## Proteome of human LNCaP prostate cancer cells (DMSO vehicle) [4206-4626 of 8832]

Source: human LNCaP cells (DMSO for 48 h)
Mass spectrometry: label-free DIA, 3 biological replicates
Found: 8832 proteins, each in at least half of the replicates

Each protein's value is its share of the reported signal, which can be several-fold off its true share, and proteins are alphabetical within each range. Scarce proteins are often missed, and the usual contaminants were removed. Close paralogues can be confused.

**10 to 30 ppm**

| Gene name | Protein id | Description |
| --- | --- | --- |
| ABLIM1 | O14639 | Actin-binding LIM protein 1 |
| ADPRS | Q9NX46 | ADP-ribosylhydrolase ARH3 |
| AFG2B | Q9BVQ7 | ATPase family gene 2 protein homolog B |
| AGAP3 | Q96P47 | Arf-GAP with GTPase, ANK repeat and PH domain-containing protein 3 |
| AGO3 | Q9H9G7 | Protein argonaute-3 |
| AGPS | O00116 | Alkyldihydroxyacetonephosphate synthase, peroxisomal |
| AIG1 | Q9NVV5 | Androgen-induced gene 1 protein |
| AKAP10 | O43572 | A-kinase anchor protein 10, mitochondrial |
| AKAP9 | Q99996 | A-kinase anchor protein 9 |
| ALKBH4 | Q9NXW9 | Alpha-ketoglutarate-dependent dioxygenase alkB homolog 4 |
| ALKBH5 | Q6P6C2 | RNA demethylase ALKBH5 |
| ANAPC16 | Q96DE5 | Anaphase-promoting complex subunit 16 |
| ANKS1A | Q92625 | Ankyrin repeat and SAM domain-containing protein 1A |
| AP3S2 | P59780 | AP-3 complex subunit sigma-2 |
| APBA2 | Q99767 | Amyloid-beta A4 precursor protein-binding family A member 2 |
| ARHGAP35 | Q9NRY4 | Rho GTPase-activating protein 35 |
| ARHGEF12 | Q9NZN5 | Rho guanine nucleotide exchange factor 12 |
| ARID1B | Q8NFD5 | AT-rich interactive domain-containing protein 1B |
| ARK2N | Q96B23 | Protein ARK2N |
| ARPP19 | P56211 | cAMP-regulated phosphoprotein 19 |
| ARRDC1 | Q8N5I2 | Arrestin domain-containing protein 1 |
| ARSA | P15289 | Arylsulfatase A |
| ARSB | P15848 | Arylsulfatase B |
| ASB1 | Q9Y576 | Ankyrin repeat and SOCS box protein 1 |
| ATG16L1 | Q676U5 | Autophagy-related protein 16-1 |
| ATG2B | Q96BY7 | Autophagy-related protein 2 homolog B |
| ATPSCKMT | Q6P4H8 | ATP synthase subunit C lysine N-methyltransferase |
| ATR | Q13535 | Serine/threonine-protein kinase ATR |
| BABAM1 | Q9NWV8 | BRISC and BRCA1-A complex member 1 |
| BACC1 | F8W038 | BPTF-associated chromatin complex component 1 |
| BAG1 | Q99933 | BAG family molecular chaperone regulator 1 |
| BARD1 | Q99728 | BRCA1-associated RING domain protein 1 |
| BNIP2 | Q12982 | BCL2/adenovirus E1B 19 kDa protein-interacting protein 2 |
| BOLA3 | Q53S33 | BolA-like protein 3 |
| BRD3 | Q15059 | Bromodomain-containing protein 3 |
| BRD7 | Q9NPI1 | Bromodomain-containing protein 7 |
| BTN2A1 | Q7KYR7 | Butyrophilin subfamily 2 member A1 |
| C15orf61 | A6NNL5 | Uncharacterized protein C15orf61 |
| C2CD2 | Q9Y426 | C2 domain-containing protein 2 |
| C2orf49 | Q9BVC5 | Ashwin |
| C2orf69 | Q8N8R5 | Mitochondrial protein C2orf69 |
| C2orf76 | Q3KRA6 | UPF0538 protein C2orf76 |
| C3orf33 | Q6P1S2 | Protein C3orf33 |
| C9orf78 | Q9NZ63 | Splicing factor C9orf78 |
| CAMK2D | Q13557 | Calcium/calmodulin-dependent protein kinase type II subunit delta |
| CARD19 | Q96LW7 | Caspase recruitment domain-containing protein 19 |
| CCDC71 | Q8IV32 | Coiled-coil domain-containing protein 71 |
| CCDC85C | A6NKD9 | Coiled-coil domain-containing protein 85C |
| CCDC93 | Q567U6 | Coiled-coil domain-containing protein 93 |
| CD46 | P15529 | Membrane cofactor protein |
| CDC37L1 | Q7L3B6 | Hsp90 co-chaperone Cdc37-like 1 |
| CDK5RAP2 | Q96SN8 | CDK5 regulatory subunit-associated protein 2 |
| CDK7 | P50613 | Cyclin-dependent kinase 7 |
| CDKN2A | P42771 | Cyclin-dependent kinase inhibitor 2A |
| CEBPB | P17676 | CCAAT/enhancer-binding protein beta |
| CENPM | Q9NSP4 | Centromere protein M |
| CEP170 | Q5SW79 | Centrosomal protein of 170 kDa |
| CEP192 | Q8TEP8 | Centrosomal protein of 192 kDa |
| CGN | Q9P2M7 | Cingulin |
| CHAF1A | Q13111 | Chromatin assembly factor 1 subunit A |
| CHCHD10 | Q8WYQ3 | Coiled-coil-helix-coiled-coil-helix domain-containing protein 10, mitochondrial |
| CHD3 | Q12873 | Chromodomain-helicase-DNA-binding protein 3 |
| CHEK1 | O14757 | Serine/threonine-protein kinase Chk1 |
| CHKA | P35790 | Choline kinase alpha |
| CIAO2A | Q9H5X1 | Cytosolic iron-sulfur assembly component 2A |
| CKAP2 | Q8WWK9 | Cytoskeleton-associated protein 2 |
| CKS2 | P33552 | Cyclin-dependent kinases regulatory subunit 2 |
| CLCC1 | Q96S66 | Chloride channel CLIC-like protein 1 |
| CLCN3 | P51790 | H(+)/Cl(-) exchange transporter 3 |
| CNNM3 | Q8NE01 | Metal transporter CNNM3 |
| CNOT4 | O95628 | CCR4-NOT transcription complex subunit 4 |
| COL6A1 | P12109 | Collagen alpha-1(VI) chain |
| COMMD2 | Q86X83 | COMM domain-containing protein 2 |
| COMMD9 | Q9P000 | COMM domain-containing protein 9 |
| COQ4 | Q9Y3A0 | Ubiquinone biosynthesis protein COQ4 homolog, mitochondrial |
| CORO1A | P31146 | Coronin-1A |
| COX18 | Q8N8Q8 | Cytochrome c oxidase assembly protein COX18, mitochondrial |
| CTSL | P07711 | Procathepsin L |
| CXADR | P78310 | Coxsackievirus and adenovirus receptor |
| DCTN6 | O00399 | Dynactin subunit 6 |
| DDX3Y | O15523 | ATP-dependent RNA helicase DDX3Y |
| DDX51 | Q8N8A6 | ATP-dependent RNA helicase DDX51 |
| DENND11 | A4D1U4 | DENN domain-containing protein 11 |
| DENND6A | Q8IWF6 | Protein DENND6A |
| DHTKD1 | Q96HY7 | 2-oxoadipate dehydrogenase complex component E1 |
| DHX40 | Q8IX18 | Probable ATP-dependent RNA helicase DHX40 |
| DICER1 | Q9UPY3 | Endoribonuclease Dicer |
| DIP2A | Q14689 | Disco-interacting protein 2 homolog A |
| DIS3L | Q8TF46 | DIS3-like exonuclease 1 |
| DMAP1 | Q9NPF5 | DNA methyltransferase 1-associated protein 1 |
| DNAJB12 | Q9NXW2 | DnaJ homolog subfamily B member 12 |
| DNAJB6 | O75190 | DnaJ homolog subfamily B member 6 |
| DOCK1 | Q14185 | Dedicator of cytokinesis protein 1 |
| DOCK6 | Q96HP0 | Dedicator of cytokinesis protein 6 |
| DPCD | Q9BVM2 | Protein DPCD |
| DPF2 | Q92785 | Zinc finger protein ubi-d4 |
| DPH2 | Q9BQC3 | 2-(3-amino-3-carboxypropyl)histidine synthase subunit 2 |
| DTWD2 | Q8NBA8 | tRNA-uridine aminocarboxypropyltransferase 2 |
| DTX3L | Q8TDB6 | E3 ubiquitin-protein ligase DTX3L |
| DUS2 | Q9NX74 | tRNA-dihydrouridine(20) synthase [NAD(P)+]-like |
| ECD | O95905 | Protein ecdysoneless homolog |
| EHMT1 | Q9H9B1 | Histone-lysine N-methyltransferase EHMT1 |
| EHMT2 | Q96KQ7 | Histone-lysine N-methyltransferase EHMT2 |
| ELF1 | P32519 | ETS-related transcription factor Elf-1 |
| EMC6 | Q9BV81 | ER membrane protein complex subunit 6 |
| EMC9 | Q9Y3B6 | ER membrane protein complex subunit 9 |
| EML2 | O95834 | Echinoderm microtubule-associated protein-like 2 |
| EPB41L4B | Q9H329 | Band 4.1-like protein 4B |
| EPHB4 | P54760 | Ephrin type-B receptor 4 |
| ERBIN | Q96RT1 | Erbin |
| ETFRF1 | Q6IPR1 | Electron transfer flavoprotein regulatory factor 1 |
| EXTL2 | Q9UBQ6 | Exostosin-like 2 |
| FAM185A | Q8N0U4 | Protein FAM185A |
| FAM241A | Q8N8J7 | Uncharacterized protein FAM241A |
| FAM83D | Q9H4H8 | Protein FAM83D |
| FAM8A1 | Q9UBU6 | Protein FAM8A1 |
| FASTKD1 | Q53R41 | FAST kinase domain-containing protein 1, mitochondrial |
| FASTKD3 | Q14CZ7 | FAST kinase domain-containing protein 3, mitochondrial |
| FBXO44 | Q9H4M3 | F-box only protein 44 |
| FBXO45 | P0C2W1 | F-box/SPRY domain-containing protein 1 |
| FBXW11 | Q9UKB1 | F-box/WD repeat-containing protein 11 |
| FERMT1 | Q9BQL6 | Fermitin family homolog 1 |
| FIG4 | Q92562 | Polyphosphoinositide phosphatase |
| FIGNL1 | Q6PIW4 | Fidgetin-like protein 1 |
| FLYWCH2 | Q96CP2 | FLYWCH family member 2 |
| FNBP1L | Q5T0N5 | Formin-binding protein 1-like |
| FOXO3 | O43524 | Forkhead box protein O3 |
| FZD6 | O60353 | Frizzled-6 |
| GALNS | P34059 | N-acetylgalactosamine-6-sulfatase |
| GALNT10 | Q86SR1 | Polypeptide N-acetylgalactosaminyltransferase 10 |
| GAN | Q9H2C0 | Gigaxonin |
| GATAD1 | Q8WUU5 | GATA zinc finger domain-containing protein 1 |
| GATB | O75879 | Glutamyl-tRNA(Gln) amidotransferase subunit B, mitochondrial |
| GINS1 | Q14691 | DNA replication complex GINS protein PSF1 |
| GLB1L2 | Q8IW92 | Beta-galactosidase-1-like protein 2 |
| GMNN | O75496 | Geminin |
| GNB1L | Q9BYB4 | Guanine nucleotide-binding protein subunit beta-like protein 1 |
| GNPAT | O15228 | Dihydroxyacetone phosphate acyltransferase |
| GOLGA4 | Q13439 | Golgin subfamily A member 4 |
| GOLGA5 | Q8TBA6 | Golgin subfamily A member 5 |
| GRN | P28799 | Progranulin |
| GTF2H1 | P32780 | General transcription factor IIH subunit 1 |
| GTF2H4 | Q92759 | General transcription factor IIH subunit 4 |
| GTPBP8 | Q8N3Z3 | GTP-binding protein 8 |
| GUF1 | Q8N442 | Translation factor GUF1, mitochondrial |
| HACD2 | Q6Y1H2 | Very-long-chain (3R)-3-hydroxyacyl-CoA dehydratase 2 |
| HAUS8 | Q9BT25 | HAUS augmin-like complex subunit 8 |
| HEATR6 | Q6AI08 | HEAT repeat-containing protein 6 |
| HELZ2 | Q9BYK8 | 3'-5' exoribonuclease HELZ2 |
| HERC1 | Q15751 | Probable E3 ubiquitin-protein ligase HERC1 |
| HIRA | P54198 | Protein HIRA |
| HIRIP3 | Q9BW71 | HIRA-interacting protein 3 |
| HOMER2 | Q9NSB8 | Homer protein homolog 2 |
| HPS3 | Q969F9 | BLOC-2 complex member HPS3 |
| IFT140 | Q96RY7 | Intraflagellar transport protein 140 homolog |
| IFT172 | Q9UG01 | Intraflagellar transport protein 172 homolog |
| IFT22 | Q9H7X7 | Intraflagellar transport protein 22 homolog |
| IFT46 | Q9NQC8 | Intraflagellar transport protein 46 homolog |
| INCENP | Q9NQS7 | Inner centromere protein |
| INPP5K | Q9BT40 | Inositol polyphosphate 5-phosphatase K |
| INTS8 | Q75QN2 | Integrator complex subunit 8 |
| ISG20L2 | Q9H9L3 | Interferon-stimulated 20 kDa exonuclease-like 2 |
| ITPR2 | Q14571 | Inositol 1,4,5-trisphosphate-gated calcium channel ITPR2 |
| IYD | Q6PHW0 | Iodotyrosine deiodinase 1 |
| JMJD7 | P0C870 | Bifunctional peptidase and (3S)-lysyl hydroxylase JMJD7 |
| KDM1B | Q8NB78 | Lysine-specific histone demethylase 2 |
| KIF1B | O60333 | Kinesin-like protein KIF1B |
| KIF20A | O95235 | Kinesin-like protein KIF20A |
| KIF5C | O60282 | Kinesin heavy chain isoform 5C |
| KIN | O60870 | DNA/RNA-binding protein KIN17 |
| KLHDC3 | Q9BQ90 | Kelch domain-containing protein 3 |
| KLHL9 | Q9P2J3 | Kelch-like protein 9 |
| KLK3 | P07288 | Prostate-specific antigen |
| LDLR | P01130 | Low-density lipoprotein receptor |
| LHPP | Q9H008 | Phospholysine phosphohistidine inorganic pyrophosphate phosphatase |
| LIN9 | Q5TKA1 | Protein lin-9 homolog |
| LRIG1 | Q96JA1 | Leucine-rich repeats and immunoglobulin-like domains protein 1 |
| LRPAP1 | P30533 | Alpha-2-macroglobulin receptor-associated protein |
| LRRC26 | Q2I0M4 | Leucine-rich repeat-containing protein 26 |
| LYRM2 | Q9NU23 | LYR motif-containing protein 2 |
| LZIC | Q8WZA0 | Protein LZIC |
| MAD1L1 | Q9Y6D9 | Mitotic spindle assembly checkpoint protein MAD1 |
| MAGEA4 | P43358 | Melanoma-associated antigen 4 |
| MAN1A2 | O60476 | Mannosyl-oligosaccharide 1,2-alpha-mannosidase IB |
| MAN2C1 | Q9NTJ4 | Alpha-mannosidase 2C1 |
| MAP2K7 | O14733 | Dual specificity mitogen-activated protein kinase kinase 7 |
| MAST3 | O60307 | Microtubule-associated serine/threonine-protein kinase 3 |
| MBD2 | Q9UBB5 | Methyl-CpG-binding domain protein 2 |
| MBLAC1 | A4D2B0 | Metallo-beta-lactamase domain-containing protein 1 |
| MCL1 | Q07820 | Induced myeloid leukemia cell differentiation protein Mcl-1 |
| MCRIP2 | Q9BUT9 | MAPK regulated corepressor interacting protein 2 |
| MDP1 | Q86V88 | Magnesium-dependent phosphatase 1 |
| MED13 | Q9UHV7 | Mediator of RNA polymerase II transcription subunit 13 |
| MED14 | O60244 | Mediator of RNA polymerase II transcription subunit 14 |
| MED16 | Q9Y2X0 | Mediator of RNA polymerase II transcription subunit 16 |
| MEF2D | Q14814 | Myocyte-specific enhancer factor 2D |
| METTL16 | Q86W50 | RNA N(6)-adenosine-methyltransferase METTL16 |
| METTL5 | Q9NRN9 | rRNA N(6)-adenosine-methyltransferase METTL5 |
| MFAP1 | P55081 | Microfibrillar-associated protein 1 |
| MICU1 | Q9BPX6 | Calcium uptake protein 1, mitochondrial |
| MIGA2 | Q7L4E1 | Mitoguardin 2 |
| MLF2 | Q15773 | Myeloid leukemia factor 2 |
| MOCOS | Q96EN8 | Molybdenum cofactor sulfurase |
| MPZL1 | O95297 | Myelin protein zero-like protein 1 |
| MRI1 | Q9BV20 | Methylthioribose-1-phosphate isomerase |
| MRPL42 | Q9Y6G3 | Large ribosomal subunit protein mL42 |
| MRPL51 | Q4U2R6 | Large ribosomal subunit protein mL51 |
| MRPS15 | P82914 | Small ribosomal subunit protein uS15m |
| MRTFB | Q9ULH7 | Myocardin-related transcription factor B |
| MTFR1 | Q15390 | Mitochondrial fission regulator 1 |
| MTG2 | Q9H4K7 | Mitochondrial ribosome-associated GTPase 2 |
| MTM1 | Q13496 | Myotubularin |
| MTMR12 | Q9C0I1 | Myotubularin-related protein 12 |
| MTMR14 | Q8NCE2 | Phosphatidylinositol-3,5-bisphosphate 3-phosphatase MTMR14 |
| MTR | Q99707 | Methionine synthase |
| MTX3 | Q5HYI7 | Metaxin-3 |
| MYL6B | P14649 | Myosin light chain 6B |
| MYO5C | Q9NQX4 | Unconventional myosin-Vc |
| NADSYN1 | Q6IA69 | Glutamine-dependent NAD(+) synthetase |
| NBEAL2 | Q6ZNJ1 | Neurobeachin-like protein 2 |
| NCOA7 | Q8NI08 | Nuclear receptor coactivator 7 |
| NECTIN2 | Q92692 | Nectin-2 |
| NEK6 | Q9HC98 | Serine/threonine-protein kinase Nek6 |
| NEU1 | Q99519 | Sialidase-1 |
| NGDN | Q8NEJ9 | Neuroguidin |
| NISCH | Q9Y2I1 | Nischarin |
| NKX3-1 | Q99801 | Homeobox protein Nkx-3.1 |
| NMNAT1 | Q9HAN9 | Nicotinamide/nicotinic acid mononucleotide adenylyltransferase 1 |
| NOL3 | O60936 | Nucleolar protein 3 |
| NOP53 | Q9NZM5 | Ribosome biogenesis protein NOP53 |
| NRM | Q8IXM6 | Nurim |
| NSUN5 | Q96P11 | 28S rRNA (cytosine-C(5))-methyltransferase |
| NUB1 | Q9Y5A7 | NEDD8 ultimate buster 1 |
| NUMB | P49757 | Protein numb homolog |
| NUP42 | O15504 | Nucleoporin NUP42 |
| ORC1 | Q13415 | Origin recognition complex subunit 1 |
| PABIR1 | Q96E09 | PPP2R1A-PPP2R2A-interacting phosphatase regulator 1 |
| PAK1 | Q13153 | Serine/threonine-protein kinase PAK 1 |
| PALS2 | Q9NZW5 | Protein PALS2 |
| PANK2 | Q9BZ23 | Pantothenate kinase 2, mitochondrial |
| PARP10 | Q53GL7 | Protein mono-ADP-ribosyltransferase PARP10 |
| PBXIP1 | Q96AQ6 | Pre-B-cell leukemia transcription factor-interacting protein 1 |
| PCF11 | O94913 | Pre-mRNA cleavage complex 2 protein Pcf11 |
| PDPK1 | O15530 | 3-phosphoinositide-dependent protein kinase 1 |
| PEX5 | P50542 | Peroxisomal targeting signal 1 receptor |
| PEX6 | Q13608 | Peroxisomal ATPase PEX6 |
| PHF12 | Q96QT6 | PHD finger protein 12 |
| PHF14 | O94880 | PHD finger protein 14 |
| PHIP | Q8WWQ0 | PH-interacting protein |
| PHRF1 | Q9P1Y6 | PHD and RING finger domain-containing protein 1 |
| PIGN | O95427 | GPI ethanolamine phosphate transferase 1 |
| PIP4K2B | P78356 | Phosphatidylinositol 5-phosphate 4-kinase type-2 beta |
| PLCB3 | Q01970 | 1-phosphatidylinositol 4,5-bisphosphate phosphodiesterase beta-3 |
| PLRG1 | O43660 | Pleiotropic regulator 1 |
| POLB | P06746 | DNA polymerase beta |
| POLE3 | Q9NRF9 | DNA polymerase epsilon subunit 3 |
| POLR1H | Q9P1U0 | DNA-directed RNA polymerase I subunit RPA12 |
| POLR2E | P19388 | DNA-directed RNA polymerases I, II, and III subunit RPABC1 |
| POP4 | O95707 | Ribonuclease P protein subunit p29 |
| POP7 | O75817 | Ribonuclease P protein subunit p20 |
| PPFIBP1 | Q86W92 | Liprin-beta-1 |
| PPIP5K2 | O43314 | Inositol hexakisphosphate and diphosphoinositol-pentakisphosphate kinase 2 |
| PPM1A | P35813 | Protein phosphatase 1A |
| PPP1R3D | O95685 | Protein phosphatase 1 regulatory subunit 3D |
| PRADC1 | Q9BSG0 | Protease-associated domain-containing protein 1 |
| PRMT6 | Q96LA8 | Protein arginine N-methyltransferase 6 |
| PRMT9 | Q6P2P2 | Protein arginine N-methyltransferase 9 |
| PRPF39 | Q86UA1 | Pre-mRNA-processing factor 39 |
| PTCD2 | Q8WV60 | Pentatricopeptide repeat-containing protein 2, mitochondrial |
| PTPRA | P18433 | Receptor-type tyrosine-protein phosphatase alpha |
| PTRH1 | Q86Y79 | Peptidyl-tRNA hydrolase |
| PUS7L | Q9H0K6 | Pseudouridylate synthase PUS7L |
| PWWP2A | Q96N64 | PWWP domain-containing protein 2A |
| PWWP2B | Q6NUJ5 | PWWP domain-containing protein 2B |
| QKI | Q96PU8 | KH domain-containing RNA-binding protein QKI |
| QSOX1 | O00391 | Sulfhydryl oxidase 1 |
| RAB6B | Q9NRW1 | Ras-related protein Rab-6B |
| RAB8B | Q92930 | Ras-related protein Rab-8B |
| RABAC1 | Q9UI14 | Prenylated Rab acceptor protein 1 |
| RABEPK | Q7Z6M1 | Rab9 effector protein with kelch motifs |
| RAD17 | O75943 | Cell cycle checkpoint protein RAD17 |
| RAD51C | O43502 | DNA repair protein RAD51 homolog 3 |
| RAP2B | P61225 | Ras-related protein Rap-2b |
| RBM15B | Q8NDT2 | Putative RNA-binding protein 15B |
| RBM27 | Q9P2N5 | RNA-binding protein 27 |
| RCOR3 | Q9P2K3 | REST corepressor 3 |
| RGS10 | O43665 | Regulator of G-protein signaling 10 |
| RIMOC1 | A6NDU8 | RAB7A-interacting MON1-CCZ1 complex subunit 1 |
| RING1 | Q06587 | E3 ubiquitin-protein ligase RING1 |
| RIPOR1 | Q6ZS17 | Rho family-interacting cell polarization regulator 1 |
| RMI2 | Q96E14 | RecQ-mediated genome instability protein 2 |
| RNF181 | Q9P0P0 | E3 ubiquitin-protein ligase RNF181 |
| RNF214 | Q8ND24 | RING finger protein 214 |
| RNF31 | Q96EP0 | E3 ubiquitin-protein ligase RNF31 |
| RNF41 | Q9H4P4 | E3 ubiquitin-protein ligase NRDP1 |
| RPGRIP1L | Q68CZ1 | Protein fantom |
| RPP25L | Q8N5L8 | Ribonuclease P protein subunit p25-like protein |
| RRP36 | Q96EU6 | Ribosomal RNA processing protein 36 homolog |
| RSRC1 | Q96IZ7 | Serine/Arginine-related protein 53 |
| RTN3 | O95197 | Reticulon-3 |
| SCAF11 | Q99590 | Protein SCAF11 |
| SCYL3 | Q8IZE3 | Protein-associating with the carboxyl-terminal domain of ezrin |
| SDHAF2 | Q9NX18 | Succinate dehydrogenase assembly factor 2, mitochondrial |
| SELENOI | Q9C0D9 | Ethanolaminephosphotransferase 1 |
| SERGEF | Q9UGK8 | Secretion-regulating guanine nucleotide exchange factor |
| SESN2 | P58004 | Sestrin-2 |
| SFSWAP | Q12872 | Splicing factor, suppressor of white-apricot homolog |
| SGK3 | Q96BR1 | Serine/threonine-protein kinase Sgk3 |
| SGSM3 | Q96HU1 | Small G protein signaling modulator 3 |
| SH3BP4 | Q9P0V3 | SH3 domain-binding protein 4 |
| SH3GLB1 | Q9Y371 | Endophilin-B1 |
| SH3PXD2B | A1X283 | SH3 and PX domain-containing protein 2B |
| SHROOM2 | Q13796 | Protein Shroom2 |
| SIN3B | O75182 | Paired amphipathic helix protein Sin3b |
| SKA3 | Q8IX90 | Spindle and kinetochore-associated protein 3 |
| SLC1A4 | P43007 | Neutral amino acid transporter A |
| SLC25A40 | Q8TBP6 | Mitochondrial glutathione transporter SLC25A40 |
| SLC33A1 | O00400 | Acetyl-coenzyme A transporter 1 |
| SLC37A4 | O43826 | Glucose-6-phosphate exchanger SLC37A4 |
| SLC7A1 | P30825 | High affinity cationic amino acid transporter 1 |
| SLC9A8 | Q9Y2E8 | Sodium/hydrogen exchanger 8 |
| SMARCAL1 | Q9NZC9 | SWI/SNF-related matrix-associated actin-dependent regulator of chromatin subfamily A-like protein 1 |
| SMCR8 | Q8TEV9 | Guanine nucleotide exchange protein SMCR8 |
| SMG1 | Q96Q15 | Serine/threonine-protein kinase SMG1 |
| SMG9 | Q9H0W8 | Nonsense-mediated mRNA decay factor SMG9 |
| SMPDL3A | Q92484 | Cyclic GMP-AMP phosphodiesterase SMPDL3A |
| SNAP23 | O00161 | Synaptosomal-associated protein 23 |
| SNIP1 | Q8TAD8 | Smad nuclear-interacting protein 1 |
| SNX24 | Q9Y343 | Sorting nexin-24 |
| SORBS3 | O60504 | Vinexin |
| SPA17 | Q15506 | Sperm surface protein Sp17 |
| SRSF4 | Q08170 | Serine/arginine-rich splicing factor 4 |
| SSBP3 | Q9BWW4 | Single-stranded DNA-binding protein 3 |
| ST14 | Q9Y5Y6 | Suppressor of tumorigenicity 14 protein |
| STAG1 | Q8WVM7 | Cohesin subunit SA-1 |
| STAU2 | Q9NUL3 | Double-stranded RNA-binding protein Staufen homolog 2 |
| STK25 | O00506 | Serine/threonine-protein kinase 25 |
| STK3 | Q13188 | Serine/threonine-protein kinase 3 |
| STK38 | Q15208 | Serine/threonine-protein kinase 38 |
| STX17 | P56962 | Syntaxin-17 |
| STX3 | Q13277 | Syntaxin-3 |
| STX4 | Q12846 | Syntaxin-4 |
| STXBP5 | Q5T5C0 | Syntaxin-binding protein 5 |
| SUN1 | O94901 | SUN domain-containing protein 1 |
| SUPT4H1 | P63272 | Transcription elongation factor SPT4 |
| SURF6 | O75683 | Surfeit locus protein 6 |
| SUZ12 | Q15022 | Polycomb protein SUZ12 |
| SVIP | Q8NHG7 | Small VCP/p97-interacting protein |
| SYNRG | Q9UMZ2 | Synergin gamma |
| TAB1 | Q15750 | TGF-beta-activated kinase 1 and MAP3K7-binding protein 1 |
| TARS3 | A2RTX5 | Threonine--tRNA ligase 2, cytoplasmic |
| TATDN3 | Q17R31 | Deoxyribonuclease TATDN3 |
| TBC1D22A | Q8WUA7 | TBC1 domain family member 22A |
| TBC1D23 | Q9NUY8 | TBC1 domain family member 23 |
| TBL1XR1 | Q9BZK7 | F-box-like/WD repeat-containing protein TBL1XR1 |
| TCEAL5/TCEAL3 | Q5H9L2 | Transcription elongation factor A protein-like 5 |
| TCTN3 | Q6NUS6 | Tectonic-3 |
| THAP12 | O43422 | 52 kDa repressor of the inhibitor of the protein kinase |
| TIMM17B | O60830 | Mitochondrial import inner membrane translocase subunit Tim17-B |
| TIMM29 | Q9BSF4 | Mitochondrial import inner membrane translocase subunit Tim29 |
| TMEM132A | Q24JP5 | Transmembrane protein 132A |
| TMEM165 | Q9HC07 | Putative divalent cation/proton antiporter TMEM165 |
| TMEM238 | C9JI98 | Transmembrane protein 238 |
| TMEM30A | Q9NV96 | Cell cycle control protein 50A |
| TNFRSF10A | O00220 | Tumor necrosis factor receptor superfamily member 10A |
| TNRC6B | Q9UPQ9 | Trinucleotide repeat-containing gene 6B protein |
| TONSL | Q96HA7 | Tonsoku-like protein |
| TOP3A | Q13472 | DNA topoisomerase 3-alpha |
| TOP3B | O95985 | DNA topoisomerase 3-beta-1 |
| TOR3A | Q9H497 | Torsin-3A |
| TRADD | Q15628 | Tumor necrosis factor receptor type 1-associated DEATH domain protein |
| TRAPPC13 | A5PLN9 | Trafficking protein particle complex subunit 13 |
| TRIM16 | O95361 | Tripartite motif-containing protein 16 |
| TRIM24 | O15164 | Transcription intermediary factor 1-alpha |
| TRMT61A | Q96FX7 | tRNA (adenine(58)-N(1))-methyltransferase catalytic subunit TRMT61A |
| TRMT61B | Q9BVS5 | tRNA (adenine(58)-N(1))-methyltransferase, mitochondrial |
| TRUB2 | O95900 | Pseudouridylate synthase TRUB2, mitochondrial |
| TSEN15 | Q8WW01 | tRNA-splicing endonuclease subunit Sen15 |
| TSR3 | Q9UJK0 | 18S rRNA aminocarboxypropyltransferase |
| TSSC4 | Q9Y5U2 | U5 small nuclear ribonucleoprotein TSSC4 |
| TTC39C | Q8N584 | Tetratricopeptide repeat protein 39C |
| TTC5 | Q8N0Z6 | Tetratricopeptide repeat protein 5 |
| TTL | Q8NG68 | Tubulin--tyrosine ligase |
| TTPAL | Q9BTX7 | Alpha-tocopherol transfer protein-like |
| TUSC2 | O75896 | Tumor suppressor candidate 2 |
| TXNDC9 | O14530 | Thioredoxin domain-containing protein 9 |
| UBE2B | P63146 | Ubiquitin-conjugating enzyme E2 B |
| UGT2B11 | O75310 | UDP-glucuronosyltransferase 2B11 |
| UPF3B | Q9BZI7 | Regulator of nonsense transcripts 3B |
| UQCC1 | Q9NVA1 | Ubiquinol-cytochrome c reductase complex assembly factor 1 |
| UQCC3 | Q6UW78 | Ubiquinol-cytochrome-c reductase complex assembly factor 3 |
| UQCC6 | Q69YU5 | Ubiquinol-cytochrome c reductase complex assembly factor 6 |
| URB2 | Q14146 | Unhealthy ribosome biogenesis protein 2 homolog |
| USE1 | Q9NZ43 | Vesicle transport protein USE1 |
| VANGL1 | Q8TAA9 | Vang-like protein 1 |
| VMA12 | Q8N511 | Vacuolar ATPase assembly protein VMA12 |
| VMA22 | Q96NT0 | Vacuolar ATPase assembly protein VMA22 |
| VPS13A | Q96RL7 | Intermembrane lipid transfer protein VPS13A |
| VPS28 | Q9UK41 | Vacuolar protein sorting-associated protein 28 homolog |
| VPS37A | Q8NEZ2 | Vacuolar protein sorting-associated protein 37A |
| VPS8 | Q8N3P4 | Vacuolar protein sorting-associated protein 8 homolog |
| WASL | O00401 | Actin nucleation-promoting factor WASL |
| WDCP | Q9H6R7 | WD repeat and coiled-coil-containing protein |
| WDR35 | Q9P2L0 | WD repeat-containing protein 35 |
| WDR45B | Q5MNZ6 | WD repeat domain phosphoinositide-interacting protein 3 |
| WDR54 | Q9H977 | WD repeat-containing protein 54 |
| WRN | Q14191 | Bifunctional 3'-5' exonuclease/ATP-dependent helicase WRN |
| XYLT2 | Q9H1B5 | Xylosyltransferase 2 |
| ZBTB8OS | Q8IWT0 | Protein archease |
| ZC2HC1A | Q96GY0 | Zinc finger C2HC domain-containing protein 1A |
| ZC3H7A | Q8IWR0 | Zinc finger CCCH domain-containing protein 7A |
| ZC3H7B | Q9UGR2 | Zinc finger CCCH domain-containing protein 7B |
| ZDHHC5 | Q9C0B5 | Palmitoyltransferase ZDHHC5 |
| ZFX | P17010 | Zinc finger X-chromosomal protein |
| ZFYVE16 | Q7Z3T8 | Zinc finger FYVE domain-containing protein 16 |
| ZNF148 | Q9UQR1 | Zinc finger protein 148 |
| ZNF346 | Q9UL40 | Zinc finger protein 346 |
| ZNF512B | Q96KM6 | Zinc finger protein 512B |
| ZNF787 | Q6DD87 | Zinc finger protein 787 |
| ZNF800 | Q2TB10 | Zinc finger protein 800 |
| ZZEF1 | O43149 | Zinc finger ZZ-type and EF-hand domain-containing protein 1 |